PBANKA_0312500, origin recognition complex subunit 5, putative in Plasmodium berghei

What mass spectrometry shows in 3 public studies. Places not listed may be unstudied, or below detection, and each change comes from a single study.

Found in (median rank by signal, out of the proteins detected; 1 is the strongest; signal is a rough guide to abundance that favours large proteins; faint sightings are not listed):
schizonts: no. 920 of 1800 (1 study)

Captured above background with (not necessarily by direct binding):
mCherry-PP1c pull-down vs wild-type control pull-down [anti-RFP pull-downs from Plasmodium berghei ANKA gametocytes]: 2.7× (n=5)
EB1-GFP pull-down vs GFP alone [activated male gametocytes of Plasmodium berghei ANKA, anti-GFP pull-downs]: quantified only in EB1-GFP (n=2)